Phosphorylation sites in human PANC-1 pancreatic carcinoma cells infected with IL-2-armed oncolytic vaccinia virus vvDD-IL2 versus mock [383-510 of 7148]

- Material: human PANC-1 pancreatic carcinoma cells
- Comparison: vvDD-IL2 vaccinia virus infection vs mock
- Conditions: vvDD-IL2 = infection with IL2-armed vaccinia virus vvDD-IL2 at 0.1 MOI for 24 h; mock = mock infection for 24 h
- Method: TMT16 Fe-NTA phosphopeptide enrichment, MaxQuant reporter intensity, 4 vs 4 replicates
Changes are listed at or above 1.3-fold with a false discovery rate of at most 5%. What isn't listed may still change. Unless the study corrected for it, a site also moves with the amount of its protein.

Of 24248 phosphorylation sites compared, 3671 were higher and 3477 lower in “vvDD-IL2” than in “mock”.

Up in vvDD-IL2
Symbol	Site	Accession	Description	Organism	Fold
TOP2A	S1428	P11388	DNA topoisomerase 2-alpha	Homo sapiens	4.5-fold
ZNF471	S191	Q9BX82	Zinc finger protein 471	Homo sapiens	4.5-fold
OPG110	S4	P07242	Late transcription elongation factor OPG110	Vaccinia virus	4.5-fold
OPG164	S173	P68619	Protein OPG164	Vaccinia virus	4.5-fold
ATE1	S169	O95260	Arginyl-tRNA--protein transferase 1	Homo sapiens	4.4-fold
OPG051	T64	P24359	Protein OPG051	Vaccinia virus	4.4-fold
NUP214	S931	P35658	Nuclear pore complex protein Nup214	Homo sapiens	4.4-fold
RPS7	S3	P62081	Small ribosomal subunit protein eS7	Homo sapiens	4.4-fold
RRBP1	S1259	Q9P2E9	Ribosome-binding protein 1	Homo sapiens	4.4-fold
OPG136	S753	P16715	Major core protein OPG136 precursor	Vaccinia virus	4.4-fold
HMGA1	S2	P17096	High mobility group protein HMG-I/HMG-Y	Homo sapiens	4.4-fold
TNRC6B	S220	Q9UPQ9	Trinucleotide repeat-containing gene 6B protein	Homo sapiens	4.4-fold
OPG110	Y81	P07242	Late transcription elongation factor OPG110	Vaccinia virus	4.4-fold
EIF3B	S117	P55884	Eukaryotic translation initiation factor 3 subunit B	Homo sapiens	4.4-fold
HMGA1	S8	P17096	High mobility group protein HMG-I/HMG-Y	Homo sapiens	4.4-fold
RPS2	T270	P15880	Small ribosomal subunit protein uS5	Homo sapiens	4.3-fold
TDP1	T309	Q9NUW8	Tyrosyl-DNA phosphodiesterase 1	Homo sapiens	4.3-fold
OPG146	S42	P68714	Protein OPG146	Vaccinia virus	4.3-fold
HMGA2	S12	P52926	High mobility group protein HMGI-C	Homo sapiens	4.3-fold
GEN1	S702	Q17RS7	Flap endonuclease GEN homolog 1	Homo sapiens	4.3-fold
HNRNPA1L2	S313	Q32P51	Heterogeneous nuclear ribonucleoprotein A1-like 2	Homo sapiens	4.3-fold
LIMA1	S346	Q9UHB6	LIM domain and actin-binding protein 1	Homo sapiens	4.3-fold
EIF4B	S430	P23588	Eukaryotic translation initiation factor 4B	Homo sapiens	4.3-fold
VACWR173	S39	P26673	Protein A47	Vaccinia virus	4.3-fold
CHD1	S1540 and/or S1543	O14646	Chromodomain-helicase-DNA-binding protein 1	Homo sapiens	4.3-fold
TOP2A	S1423	P11388	DNA topoisomerase 2-alpha	Homo sapiens	4.3-fold
CASZ1	S160	Q86V15	Zinc finger protein castor homolog 1	Homo sapiens	4.3-fold
MTDH	S251	Q86UE4	Protein LYRIC	Homo sapiens	4.3-fold
PHC2	S701 and/or T709	Q8IXK0	Polyhomeotic-like protein 2	Homo sapiens	4.3-fold
VACWR178	Y186	Q01220	Protein A52	Vaccinia virus	4.2-fold
SLC12A4	S104	Q9UP95	Solute carrier family 12 member 4	Homo sapiens	4.2-fold
PTBP1	S32	P26599	Polypyrimidine tract-binding protein 1	Homo sapiens	4.2-fold
HMGB1	S121	P09429	High mobility group protein B1	Homo sapiens	4.2-fold
OPG102	S314	P07617	Cap-specific mRNA (nucleoside-2'-O-)-methyltransferase	Vaccinia virus	4.2-fold
PRDM1	S641 and/or S642 and/or T643	O75626	PR domain zinc finger protein 1	Homo sapiens	4.2-fold
SRP68	S48	Q9UHB9	Signal recognition particle subunit SRP68	Homo sapiens	4.2-fold
PLEKHH3	S76	Q7Z736	Pleckstrin homology domain-containing family H member 3	Homo sapiens	4.2-fold
RIF1	S1168	Q5UIP0	Telomere-associated protein RIF1	Homo sapiens	4.2-fold
KTN1	S170	Q86UP2	Kinectin	Homo sapiens	4.2-fold
BIRC6	S4299	Q9NR09	Dual E2 ubiquitin-conjugating enzyme/E3 ubiquitin-protein ligase BIRC6	Homo sapiens	4.2-fold
YTHDF1	S2	Q9BYJ9	YTH domain-containing family protein 1	Homo sapiens	4.2-fold
OPG110	T84	P07242	Late transcription elongation factor OPG110	Vaccinia virus	4.2-fold
BIRC6	T4300	Q9NR09	Dual E2 ubiquitin-conjugating enzyme/E3 ubiquitin-protein ligase BIRC6	Homo sapiens	4.2-fold
OPG112	S123	P08586	Late protein OPG112	Vaccinia virus	4.2-fold
TOP2A	T1360	P11388	DNA topoisomerase 2-alpha	Homo sapiens	4.2-fold
TBL2	S441	Q9Y4P3	Transducin beta-like protein 2	Homo sapiens	4.2-fold
LARP4	S660	Q71RC2	La-related protein 4	Homo sapiens	4.2-fold
PNN	S289	Q9H307	Pinin	Homo sapiens	4.1-fold
CLK2	S498	P49760	Dual specificity protein kinase CLK2	Homo sapiens	4.1-fold
THOC2	S1258	Q8NI27	THO complex subunit 2	Homo sapiens	4.1-fold
RRBP1	S552	Q9P2E9	Ribosome-binding protein 1	Homo sapiens	4.1-fold
PTBP1	S35	P26599	Polypyrimidine tract-binding protein 1	Homo sapiens	4.1-fold
TAOK2	T471 and/or S473	Q9UL54	Serine/threonine-protein kinase TAO2	Homo sapiens	4.1-fold
NFIB	Y389 and/or T398	O00712	Nuclear factor 1	Homo sapiens	4.1-fold
THOC2	S1254	Q8NI27	THO complex subunit 2	Homo sapiens	4.1-fold
EIF3J	T33	O75822	Eukaryotic translation initiation factor 3 subunit J	Homo sapiens	4.1-fold
TOP2A	T1244	P11388	DNA topoisomerase 2-alpha	Homo sapiens	4.1-fold
OPG129	S403	P06440	Major core protein OPG129	Vaccinia virus	4.1-fold
KMT2A	S859	Q03164	Histone-lysine N-methyltransferase 2A	Homo sapiens	4.1-fold
MSN	S384	P26038	Moesin	Homo sapiens	4.1-fold
MLH1	S374	P40692	DNA mismatch repair protein Mlh1	Homo sapiens	4.1-fold
DNAJB11	S37	Q9UBS4	DnaJ homolog subfamily B member 11	Homo sapiens	4.1-fold
OPG138	S74	Q80HV7	25 kDa core protein OPG138	Vaccinia virus	4.1-fold
SRRM2	S1254	Q9UQ35	Serine/arginine repetitive matrix protein 2	Homo sapiens	4-fold

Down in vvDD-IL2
Gene name	Site	Protein id	Protein	Fold
CLIP2	S211	Q9UDT6	CAP-Gly domain-containing linker protein 2	2.3-fold
RHPN2	T606	Q8IUC4	Rhophilin-2	2.3-fold
UBE2M	S23	P61081	NEDD8-conjugating enzyme Ubc12	2.3-fold
KIF20B	S1756	Q96Q89	Kinesin-like protein KIF20B	2.3-fold
AKIRIN2	S21	Q53H80	Akirin-2	2.3-fold
RPS5	S142	P46782	Small ribosomal subunit protein uS7	2.3-fold
ZNF644	T165	Q9H582	Zinc finger protein 644	2.3-fold
SCAF1	T849	Q9H7N4	Splicing factor, arginine/serine-rich 19	2.3-fold
NCOA7	T134	Q8NI08	Nuclear receptor coactivator 7	2.3-fold
DNTTIP2	T341	Q5QJE6	Deoxynucleotidyltransferase terminal-interacting protein 2	2.3-fold
KPNA2	S24	P52292	Importin subunit alpha-1	2.3-fold
MSX2	S91	P35548	Homeobox protein MSX-2	2.3-fold
PKMYT1	S40	Q99640	Membrane-associated tyrosine- and threonine-specific cdc2-inhibitory kinase	2.3-fold
NUSAP1	T181	Q9BXS6	Nucleolar and spindle-associated protein 1	2.3-fold
CC2D1B	S528	Q5T0F9	Coiled-coil and C2 domain-containing protein 1B	2.3-fold
VIRMA	T1708	Q69YN4	Protein virilizer homolog	2.3-fold
TPX2	S125	Q9ULW0	Targeting protein for Xklp2	2.3-fold
SCRIB	S1508	A0A0G2JPP5	Protein scribble homolog	2.3-fold
RACGAP1	T342	Q9H0H5	Rac GTPase-activating protein 1	2.3-fold
AHNAK2	S693	Q8IVF2	Protein AHNAK2	2.3-fold
PRKCE	T710	Q02156	Protein kinase C epsilon type	2.3-fold
RGL2	S409	O15211	Ral guanine nucleotide dissociation stimulator-like 2	2.3-fold
PPP1R9B	S192	Q96SB3	Neurabin-2	2.3-fold
ARID5A	S463	Q03989	AT-rich interactive domain-containing protein 5A	2.3-fold
CCDC71	S208	Q8IV32	Coiled-coil domain-containing protein 71	2.3-fold
FLNB	S833	O75369	Filamin-B	2.3-fold
GTF2I	T558	P78347	General transcription factor II-I	2.3-fold
CRYBG1	S692	Q9Y4K1	Beta/gamma crystallin domain-containing protein 1	2.3-fold
PUM1	T112	Q14671	Pumilio homolog 1	2.3-fold
MYBBP1A	S1241	Q9BQG0	Myb-binding protein 1A	2.3-fold
CUL4B	S193	Q13620	Cullin-4B	2.3-fold
ZYX	T270	Q15942	Zyxin	2.3-fold
RAVER1	S512 and/or S524	Q8IY67	Ribonucleoprotein PTB-binding 1	2.3-fold
AHNAK	S379	Q09666	Neuroblast differentiation-associated protein AHNAK	2.3-fold
EPHB2	S898	P29323	Ephrin type-B receptor 2	2.3-fold
PTBP1	S459	P26599	Polypyrimidine tract-binding protein 1	2.3-fold
KNL1	S60	Q8NG31	Outer kinetochore KNL1 complex subunit KNL1	2.3-fold
EPHA2	S880	P29317	Ephrin type-A receptor 2	2.3-fold
AHNAK2	S842	Q8IVF2	Protein AHNAK2	2.2-fold
HJURP	S412	Q8NCD3	Holliday junction recognition protein	2.2-fold
MAP4	S713	P27816	Microtubule-associated protein	2.2-fold
WDFY3	S2295	Q8IZQ1	WD repeat and FYVE domain-containing protein 3	2.2-fold
PAF1	S439	Q8N7H5	RNA polymerase II-associated factor 1 homolog	2.2-fold
CDCA8	S154	Q53HL2	Borealin	2.2-fold
SCAF11	T318	Q99590	Protein SCAF11	2.2-fold
SKIL	S514	P12757	Ski-like protein	2.2-fold
MYBL1	T442	P10243	Myb-related protein A	2.2-fold
TONSL	S860 and/or S867	Q96HA7	Tonsoku-like protein	2.2-fold
KMT2A	S1025	Q03164	Histone-lysine N-methyltransferase 2A	2.2-fold
ASPM	S605	Q8IZT6	Abnormal spindle-like microcephaly-associated protein	2.2-fold
CLSPN	S1316	Q9HAW4	Claspin	2.2-fold
ALYREF	S34	Q86V81	THO complex subunit 4	2.2-fold
MAP4K2	S328	Q12851	Mitogen-activated protein kinase kinase kinase kinase 2	2.2-fold
FAM117A	S213	Q9C073	Protein FAM117A	2.2-fold
BCL9	S62	O00512	B-cell CLL/lymphoma 9 protein	2.2-fold
WIZ	S1106	O95785	Protein Wiz	2.2-fold
RRP1	S383	P56182	Ribosomal RNA processing protein 1 homolog A	2.2-fold
PRPF6	T266	O94906	Pre-mRNA-processing factor 6	2.2-fold
PRR11	S242	Q96HE9	Proline-rich protein 11	2.2-fold
TBC1D4	S570	O60343	TBC1 domain family member 4	2.2-fold
MKI67	T1719	P46013	Proliferation marker protein Ki-67	2.2-fold
RACGAP1	S123	Q9H0H5	Rac GTPase-activating protein 1	2.2-fold
AHCTF1	T1256	Q8WYP5	Protein ELYS	2.2-fold
BUD13	S424	Q9BRD0	BUD13 homolog	2.2-fold